**70 kDa heat shock protein (LOC_Os03g02260) in Oryza sativa**

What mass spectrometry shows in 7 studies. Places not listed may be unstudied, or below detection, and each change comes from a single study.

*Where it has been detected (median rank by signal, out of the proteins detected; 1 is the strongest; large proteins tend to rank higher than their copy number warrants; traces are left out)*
  cultured cells [rank 58 of 1900 (1 study)]
  anther [rank 210 of 1700 (1 study)]
  leaf (Oryza sativa with Magnaporthe oryzae) [rank 350 of 2300 (1 study)]
  leaf [rank 650 of 2900 (3 studies, 430 to 790)]
  shoot (Oryza sativa with Rhizoctonia solani) [rank 1000 of 4300 (1 study)]
  seedling [rank 1500 of 4200 (1 study)]
  shoot [rank 1600 of 4300 (1 study)]